Title: Polar stool metabolites in Crohn's disease compared with non-IBD controls (HILIC positive mode)

Stool from people with Crohn's disease was compared with stool from people without inflammatory bowel disease, using HILIC–mass spectrometry in positive ion mode. Crohn's disease is a chronic, relapsing inflammation that can involve any segment of the gastrointestinal tract. It is accompanied by shifts in the gut microbiota and by leakage of host material into the gut lumen.

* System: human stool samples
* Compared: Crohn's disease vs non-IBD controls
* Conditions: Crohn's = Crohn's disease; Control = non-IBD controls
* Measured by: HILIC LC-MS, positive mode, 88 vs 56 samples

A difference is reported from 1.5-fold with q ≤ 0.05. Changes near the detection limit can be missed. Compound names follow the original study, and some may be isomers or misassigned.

Of 97 compounds tested, 17 were higher and 12 lower in “Crohn's” than in “Control”.

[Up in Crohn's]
Creatinine: 9.8-fold, 67/86 agree; N-Acetylputrescine: 9.5-fold, 69/88 agree; CAR 4:0: 9.1-fold, 45/56 agree; CAR 16:0: 7.1-fold, 78/86 agree; Taurine: 6.5-fold, 64/88 agree; CAR 18:2: 5.2-fold, 68/79 agree; Linoleoyl ethanolamide: 5-fold, 73/86 agree; Creatine: 4.9-fold, 67/88 agree; 2-Hydroxyphenethylamine: 3.7-fold, 65/86 agree; N1,N12-Diacetylspermine: 3.5-fold, 65/84 agree; CAR 18:1: 3.5-fold, 69/84 agree; Putrescine: 2.6-fold, 68/85 agree; ADMA: 2.5-fold, 74/88 agree; Phytosphingosine: 2.3-fold, 71/88 agree; Dimethyllysine: 2.3-fold, 73/88 agree; Asymmetric dimethylarginine or Symmetric dimethylarginine: 2.2-fold, 68/88 agree; Carnitine: 1.8-fold, 62/88 agree.

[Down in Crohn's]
Urobilin: 66-fold, 42/46 agree; N-Acetylglutamic acid: 4.2-fold, 82/88 agree; 5alpha-Cholestanol: 3.4-fold, 27/36 agree; Acetylcholine: 2.7-fold, 62/86 agree; Harman: 2.7-fold, 63/71 agree; Deoxyinosine: 2.6-fold, 57/77 agree; Pyridoxamine: 2.5-fold, 76/87 agree; N-Acetylarginine: 2.4-fold, 66/88 agree; 2'-Deoxyadenosine: 2.4-fold, 56/65 agree; Urocanic acid: 2.3-fold, 62/88 agree; Pantothenic acid: 2-fold, 76/88 agree; Nicotinic acid: 1.7-fold, 75/87 agree.

Urobilin is the most strongly reduced compound, consistent with loss of the bacteria that convert bilirubin to urobilinoids. Among the increases are acylcarnitines (CAR 4:0, 16:0, 18:1, 18:2), polyamines such as N-acetylputrescine, putrescine and diacetylspermine, and creatine and creatinine, which may partly reflect host-derived material in inflamed gut. Disease activity, location and treatment vary among patients.